**Akkermansia muciniphila fusA, Elongation factor G [B2UMU2]**

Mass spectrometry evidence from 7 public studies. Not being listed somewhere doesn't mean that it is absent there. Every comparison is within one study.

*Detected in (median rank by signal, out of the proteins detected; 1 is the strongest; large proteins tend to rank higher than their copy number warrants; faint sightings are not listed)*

* cultured cells  rank 18 of 1300 (5 studies, 4 to 220)
* feces (Mus musculus with Bacteroides caecimuris with Akkermansia muciniphila)  rank 1100 of 3900 (1 study)

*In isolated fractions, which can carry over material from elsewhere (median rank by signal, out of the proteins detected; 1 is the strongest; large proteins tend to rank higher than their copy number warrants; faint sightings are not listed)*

* cultured cells, EV-free supernatant  rank 2 of 1000 (1 study)
* cultured cells, extracellular vesicles  rank 63 of 1200 (1 study)

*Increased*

* feces of gnotobiotic mice colonized with Bacteroides caecimuris | added Akkermansia muciniphila vs Bacteroides caecimuris alone, in control mice | quantified only in wild type, +Akkermansia (n=6)
* feces of gnotobiotic mice colonized with Bacteroides caecimuris | added Akkermansia muciniphila vs Bacteroides caecimuris alone, in Hsp60-deleted mice | quantified only in Hsp60 deletion, +Akkermansia (n=6)

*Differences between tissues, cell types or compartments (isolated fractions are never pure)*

* secreted fractions of Akkermansia muciniphila culture medium | extracellular vesicles vs EV-free supernatant | 7.8x lower (n=3)